**FBXO40 F-box only protein 40 in Homo sapiens**

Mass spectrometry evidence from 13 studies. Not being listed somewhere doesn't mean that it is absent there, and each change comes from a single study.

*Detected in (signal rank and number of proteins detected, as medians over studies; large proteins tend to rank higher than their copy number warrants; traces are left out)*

  skeletal muscle  rank 1600 of 4400 (2 studies, 300 to 2900)
  right atrial appendage  rank 1500 of 3900 (1 study)
  right atrium  rank 1800 of 5200 (2 studies, 1300 to 2300)
  left ventricle  rank 2100 of 5000 (3 studies, 2000 to 2300)
  left atrium  rank 2200 of 5300 (1 study)
  heart left ventricle  rank 2700 of 6800 (2 studies, 2100 to 3300)
  heart  rank 2300 of 4400 (1 study)
  interventricular septum  rank 3400 of 5400 (1 study)
  myocardium  rank 3700 of 6000 (1 study)

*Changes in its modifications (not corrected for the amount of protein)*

  K330 ubiquitylation (GlyGly on lysine) (Q9UH90): atrial fibrillation vs sinus rhythm [left atrial appendage tissue of patients undergoing cardiac valve surgery]: 1.8× higher (n=3)
  K338 ubiquitylation (GlyGly on lysine) (Q9UH90): atrial fibrillation vs sinus rhythm [left atrial appendage tissue of patients undergoing cardiac valve surgery]: 1.6× higher (n=3)
  K345 ubiquitylation (GlyGly on lysine) (Q9UH90): atrial fibrillation vs sinus rhythm [left atrial appendage tissue of patients undergoing cardiac valve surgery]: 2× higher (n=3)